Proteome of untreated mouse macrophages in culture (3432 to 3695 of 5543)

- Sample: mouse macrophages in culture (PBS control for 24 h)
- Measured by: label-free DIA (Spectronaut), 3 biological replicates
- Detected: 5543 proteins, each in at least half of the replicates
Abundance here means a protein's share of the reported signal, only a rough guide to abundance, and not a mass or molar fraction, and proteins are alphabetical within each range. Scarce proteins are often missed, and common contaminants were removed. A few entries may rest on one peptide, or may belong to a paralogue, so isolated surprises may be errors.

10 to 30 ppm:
- Abcb10, ATP-binding cassette sub-family B member 10, mitochondrial
- Abhd11, sn-1-specific diacylglycerol lipase ABHD11
- Abhd5, 1-acylglycerol-3-phosphate O-acyltransferase ABHD5
- Acad10, Acyl-CoA dehydrogenase family member 10
- Acot11, Acyl-coenzyme A thioesterase 11
- Adam9, Disintegrin and metalloproteinase domain-containing protein 9
- Adck1, AarF domain-containing protein kinase 1
- Ahctf1, Protein ELYS
- Aida, Axin interactor, dorsalization-associated protein
- Akap12, A-kinase anchor protein 12
- Aldh1l1, Cytosolic 10-formyltetrahydrofolate dehydrogenase
- Ankrd44, Serine/threonine-protein phosphatase 6 regulatory ankyrin repeat subunit B
- Appl1, DCC-interacting protein 13-alpha
- Arfgap1, ADP-ribosylation factor GTPase-activating protein 1
- Arl2, ADP-ribosylation factor-like protein 2
- Arpin, Arpin
- Aspscr1, Tether containing UBX domain for GLUT4
- Atxn3, Ataxin-3
- B3gat3, Galactosylgalactosylxylosylprotein 3-beta-glucuronosyltransferase 3
- Becn1, Beclin-1
- Brd2, Bromodomain-containing protein 2
- C2cd2l, Phospholipid transfer protein C2CD2L
- Carhsp1, Calcium-regulated heat stable protein 1
- Casp6, Caspase-6
- Casp9, Caspase-9
- Ccdc90b, Coiled-coil domain-containing protein 90B, mitochondrial
- Ccnk, Cyclin-K
- Ccny, Cyclin-Y
- Cdk17, Cyclin-dependent kinase 17
- Cdk4, Cyclin-dependent kinase 4
- Cdkn2aip, CDKN2A-interacting protein
- Chm, Rab proteins geranylgeranyltransferase component A 1
- Chmp2b, Charged multivesicular body protein 2b
- Chrac1, Chromatin accessibility complex protein 1
- Churc1, Protein Churchill
- Ciapin1, Anamorsin
- Clcn5, H(+)/Cl(-) exchange transporter 5
- Clybl, Citramalyl-CoA lyase, mitochondrial
- Cnot10, CCR4-NOT transcription complex subunit 10
- Cnot6l, CCR4-NOT transcription complex subunit 6-like
- Cnp, 2',3'-cyclic-nucleotide 3'-phosphodiesterase
- Coa6, Cytochrome c oxidase assembly factor 6 homolog
- Cog3, Conserved oligomeric Golgi complex subunit 3
- Commd1, COMM domain-containing protein 1
- Commd7, COMM domain-containing protein 7
- Coq4, Ubiquinone biosynthesis protein COQ4 homolog, mitochondrial
- Coq7, NADPH-dependent 3-demethoxyubiquinone 3-hydroxylase, mitochondrial
- Cox17, Cytochrome c oxidase copper chaperone
- Cox20, Cytochrome c oxidase assembly protein COX20, mitochondrial
- Cpeb4, Cytoplasmic polyadenylation element-binding protein 4
- Cpsf7, Cleavage and polyadenylation specificity factor subunit 7
- Csnk1d, Casein kinase I isoform delta
- Cstf1, Cleavage stimulation factor subunit 1
- Ctnna1, Catenin alpha-1
- Cwc27, Spliceosome-associated protein CWC27 homolog
- Dalrd3, DALR anticodon-binding domain-containing protein 3
- Dcaf13, DDB1- and CUL4-associated factor 13
- Dcun1d1, DCN1-like protein 1
- Dcun1d5, DCN1-like protein 5
- Ddhd2, Triacylglycerol hydrolase DDHD2
- Ddx47, Probable ATP-dependent RNA helicase DDX47
- Dhx36, ATP-dependent DNA/RNA helicase DHX36
- Dis3l2, DIS3-like exonuclease 2
- Dlg1, Disks large homolog 1
- Dnajb14, DnaJ homolog subfamily B member 14
- Dnttip2, Deoxynucleotidyltransferase terminal-interacting protein 2
- Dock1, Dedicator of cytokinesis protein 1
- Dolpp1, Dolichyldiphosphatase 1
- Dym, Dymeclin
- Ece1, Endothelin-converting enzyme 1
- Echdc2, Enoyl-CoA hydratase domain-containing protein 2, mitochondrial
- Edem3, ER degradation-enhancing alpha-mannosidase-like protein 3
- Eefsec, Selenocysteine-specific elongation factor
- Ehbp1l1, EH domain-binding protein 1-like protein 1
- Eif4ebp1, Eukaryotic translation initiation factor 4E-binding protein 1
- Elp2, Elongator complex protein 2
- Eml3, Echinoderm microtubule-associated protein-like 3
- Enpp1, Ectonucleotide pyrophosphatase/phosphodiesterase family member 1
- Epdr1, Mammalian ependymin-related protein 1
- Epm2aip1, EPM2A-interacting protein 1
- Erc1, ELKS/Rab6-interacting/CAST family member 1
- Ergic3, Endoplasmic reticulum-Golgi intermediate compartment protein 3
- Etv6, Transcription factor ETV6
- Exosc10, Exosome complex component 10
- F8a1, 40-kDa huntingtin-associated protein
- Fech, Ferrochelatase, mitochondrial
- Flad1, FAD synthase
- Fn3krp, Ketosamine-3-kinase
- Fto, Alpha-ketoglutarate-dependent dioxygenase FTO
- Gabpa, GA-binding protein alpha chain
- Gcc1, GRIP and coiled-coil domain-containing protein 1
- Gga2, ADP-ribosylation factor-binding protein GGA2
- Gle1, mRNA export factor GLE1
- Glul, Glutamine synthetase
- Gna12, Guanine nucleotide-binding protein subunit alpha-12
- Gnl2, Nucleolar GTP-binding protein 2
- Gnpat, Dihydroxyacetone phosphate acyltransferase
- Gorasp1, Golgi reassembly-stacking protein 1
- Gpx1, Glutathione peroxidase 1
- Grcc10, Protein C10
- Gstt2, Glutathione S-transferase theta-2
- Guk1, Guanylate kinase
- H2-T23, H-2 class I histocompatibility antigen, D-37 alpha chain
- Hars2, Histidine--tRNA ligase, mitochondrial
- Heatr5a, HEAT repeat-containing protein 5A
- Hebp1, Heme-binding protein 1
- Herc4, Probable E3 ubiquitin-protein ligase HERC4
- Incenp, Inner centromere protein
- Inppl1, Phosphatidylinositol 3,4,5-trisphosphate 5-phosphatase 2
- Ints4, Integrator complex subunit 4
- Ints7, Integrator complex subunit 7
- Ireb2, Iron-responsive element-binding protein 2
- Kat7, Histone acetyltransferase KAT7
- Kif1b, Kinesin-like protein KIF1B
- Kyat3, Kynurenine--oxoglutarate transaminase 3
- Lclat1, Lysocardiolipin acyltransferase 1
- Limd1, LIM domain-containing protein 1
- Lmbrd1, Lysosomal cobalamin transport escort protein LMBD1
- Lpgat1, Acyl-CoA:lysophosphatidylglycerol acyltransferase 1
- Lpl, Lipoprotein lipase
- Lrch1, Leucine-rich repeat and calponin homology domain-containing protein 1
- Lsg1, Large subunit GTPase 1 homolog
- Lsm1, U6 snRNA-associated Sm-like protein LSm1
- Maip1, m-AAA protease-interacting protein 1, mitochondrial
- Man1a2, Mannosyl-oligosaccharide 1,2-alpha-mannosidase IB
- Man1b1, Endoplasmic reticulum mannosyl-oligosaccharide 1,2-alpha-mannosidase
- Map2k4, Dual specificity mitogen-activated protein kinase kinase 4
- Map2k6, Dual specificity mitogen-activated protein kinase kinase 6
- Mapkapk3, MAP kinase-activated protein kinase 3
- Mark2, Serine/threonine-protein kinase MARK2
- Mcu, Calcium uniporter protein, mitochondrial
- Mfap1a/Mfap1b, Microfibrillar-associated protein 1A
- Mipep, Mitochondrial intermediate peptidase
- Mmgt1, ER membrane protein complex subunit 5
- Mmp14, Matrix metalloproteinase-14
- Mov10, Putative helicase MOV-10
- Mprip, Myosin phosphatase Rho-interacting protein
- Mrpl10, Large ribosomal subunit protein uL10m
- Mrpl24, Large ribosomal subunit protein uL24m
- Mrpl27, Large ribosomal subunit protein bL27m
- Mrpl34, Large ribosomal subunit protein bL34m
- Mrpl50, Large ribosomal subunit protein mL50
- Mrpl51, Large ribosomal subunit protein mL51
- Mrps33, Small ribosomal subunit protein mS33
- Mtpap, Poly(A) RNA polymerase, mitochondrial
- Naa10, N-alpha-acetyltransferase 10
- Nadk, NAD kinase
- Nckipsd, NCK-interacting protein with SH3 domain
- Nelfa, Negative elongation factor A
- Nfkb1, Nuclear factor NF-kappa-B p105 subunit
- Nfkb2, Nuclear factor NF-kappa-B p100 subunit
- Nif3l1, NIF3-like protein 1
- Nle1, Notchless protein homolog 1
- Nol6, Nucleolar protein 6
- Nqo1, NAD(P)H dehydrogenase [quinone] 1
- Nr3c1, Glucocorticoid receptor
- Nsa2, Ribosome biogenesis protein NSA2 homolog
- Nsmce1, Non-structural maintenance of chromosomes element 1 homolog
- Nudt7, Peroxisomal coenzyme A diphosphatase NUDT7
- Nvl, Nuclear valosin-containing protein-like
- Nxn, Nucleoredoxin
- Oxr1, Oxidation resistance protein 1
- Parp14, Protein mono-ADP-ribosyltransferase PARP14
- Parp9, Protein mono-ADP-ribosyltransferase PARP9
- Pgap1, GPI inositol-deacylase
- Pin4, Peptidyl-prolyl cis-trans isomerase NIMA-interacting 4
- Pisd, Phosphatidylserine decarboxylase proenzyme, mitochondrial
- Plau, Urokinase-type plasminogen activator
- Plcb3, 1-phosphatidylinositol 4,5-bisphosphate phosphodiesterase beta-3
- Plekhf1, Pleckstrin homology domain-containing family F member 1
- Pola1, DNA polymerase alpha catalytic subunit
- Pola2, DNA polymerase alpha subunit B
- Polr2d, DNA-directed RNA polymerase II subunit RPB4
- Pomt1, Protein O-mannosyl-transferase 1
- Ppfia3, Liprin-alpha-3
- Ppfibp2, Liprin-beta-2
- Ppp1r2, Protein phosphatase inhibitor 2
- Ppp2r5e, Serine/threonine-protein phosphatase 2A 56 kDa regulatory subunit epsilon isoform
- Prim1, DNA primase small subunit
- Prkag1, 5'-AMP-activated protein kinase subunit gamma-1
- Prrc2a, Protein PRRC2A
- Pus1, Pseudouridylate synthase 1 homolog
- Q80Z60
- Qsox2, Sulfhydryl oxidase 2
- Rab33b, Ras-related protein Rab-33B
- Rab43, Ras-related protein Rab-43
- Rabggta, Geranylgeranyl transferase type-2 subunit alpha
- Ralgapb, Ral GTPase-activating protein subunit beta
- Rasa4, Ras GTPase-activating protein 4
- Rcor1, REST corepressor 1
- Rdh14, Retinol dehydrogenase 14
- Reep4, Receptor expression-enhancing protein 4
- Relch, RAB11-binding protein RELCH
- Rhob, Rho-related GTP-binding protein RhoB
- Rnf114, E3 ubiquitin-protein ligase RNF114
- Rnf2, E3 ubiquitin-protein ligase RING2
- Rnf31, E3 ubiquitin-protein ligase RNF31
- Rngtt, mRNA-capping enzyme
- Rprd2, Regulation of nuclear pre-mRNA domain-containing protein 2
- Rps6ka4, Ribosomal protein S6 kinase alpha-4
- Rtf1, RNA polymerase-associated protein RTF1 homolog
- Rusf1, RUS family member 1
- Sat2, Thialysine N-epsilon-acetyltransferase
- Sec22a, Vesicle-trafficking protein SEC22a
- Serpine1, Plasminogen activator inhibitor 1
- Slc12a7, Solute carrier family 12 member 7
- Slc17a5, Sialin
- Slc25a51, Mitochondrial nicotinamide adenine dinucleotide transporter SLC25A51
- Smad2, Mothers against decapentaplegic homolog 2
- Smim12, Small integral membrane protein 12
- Smpd1, Sphingomyelin phosphodiesterase
- Smyd5, Protein-lysine N-trimethyltransferase SMYD5
- Srbd1, S1 RNA-binding domain-containing protein 1
- Srpk1, SRSF protein kinase 1
- St3gal1, CMP-N-acetylneuraminate-beta-galactosamide-alpha-2,3-sialyltransferase 1
- Stambp, STAM-binding protein
- Stard5, StAR-related lipid transfer protein 5
- Stk38, Serine/threonine-protein kinase 38
- Stx17, Syntaxin-17
- Supv3l1, ATP-dependent RNA helicase SUPV3L1, mitochondrial
- Surf1, Surfeit locus protein 1
- Svil, Supervillin
- Syne2, Nesprin-2
- Synrg, Synergin gamma
- Tab1, TGF-beta-activated kinase 1 and MAP3K7-binding protein 1
- Tapt1, Transmembrane anterior posterior transformation protein 1
- Tbl1xr1, F-box-like/WD repeat-containing protein TBL1XR1
- Tep1, Telomerase protein component 1
- Tgfbi, Transforming growth factor-beta-induced protein ig-h3
- Thoc6, THO complex subunit 6 homolog
- Tigar, Fructose-2,6-bisphosphatase TIGAR
- Timm23, Mitochondrial import inner membrane translocase subunit Tim23
- Tmem126a, Transmembrane protein 126A
- Tmem160, Transmembrane protein 160
- Tmem165, Putative divalent cation/proton antiporter TMEM165
- Tmem168, Transmembrane protein 168
- Tmem19, Transmembrane protein 19
- Tor1a, Torsin-1A
- Tpcn1, Two pore calcium channel protein 1
- Trabd, TraB domain-containing protein
- Trappc2, Trafficking protein particle complex subunit 2
- Trmt6, tRNA (adenine(58)-N(1))-methyltransferase non-catalytic subunit TRM6
- Trmt61a, tRNA (adenine(58)-N(1))-methyltransferase catalytic subunit TRMT61A
- Ttc38, Tetratricopeptide repeat protein 38
- Tubal3, Tubulin alpha chain-like 3
- Ube2j2, Ubiquitin-conjugating enzyme E2 J2
- Ube2r2, Ubiquitin-conjugating enzyme E2 R2
- Ubr5, E3 ubiquitin-protein ligase UBR5
- Ugt1a6, UDP-glucuronosyltransferase 1A6
- Utp14a, U3 small nucleolar RNA-associated protein 14 homolog A
- Utp18, U3 small nucleolar RNA-associated protein 18 homolog
- Utp20, Small subunit processome component 20 homolog
- Utp6, U3 small nucleolar RNA-associated protein 6 homolog
- Vnn1, Pantetheinase
- Vps13a, Intermembrane lipid transfer protein VPS13A
- Vps51, Vacuolar protein sorting-associated protein 51 homolog
- Wdfy2, WD repeat and FYVE domain-containing protein 2
- Wdfy3, WD repeat and FYVE domain-containing protein 3
- Wdr55, WD repeat-containing protein 55
- Wls, Protein wntless homolog
- Xpnpep3, Xaa-Pro aminopeptidase 3
- Ythdf1, YTH domain-containing family protein 1
- Zc3hc1, Zinc finger C3HC-type protein 1
- Zranb2, Zinc finger Ran-binding domain-containing protein 2